Title: SAUSA300_0692 (DoxX family protein), Staphylococcus aureus

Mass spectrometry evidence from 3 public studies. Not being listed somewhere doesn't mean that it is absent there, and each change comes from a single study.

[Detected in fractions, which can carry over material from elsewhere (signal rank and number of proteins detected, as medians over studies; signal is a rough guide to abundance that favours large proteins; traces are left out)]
cultured cells, culture medium — no. 240 of 1400 (1 study)

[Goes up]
6 h vs 3 h of growth [secreted proteins from Staphylococcus aureus USA300 LAC cultures grown in TSB]: 1.8-fold (n=4)

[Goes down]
Stk1 (pknB) disruption vs control sdrE disruption [Staphylococcus aureus USA300 JE2 transposon mutants grown overnight in Todd Hewitt broth]: 1.7-fold (n=4)
6 µM L15 (5 h) vs DMSO [Staphylococcus aureus USA300 Lac (JE2) cells]: 6.7-fold (n=4)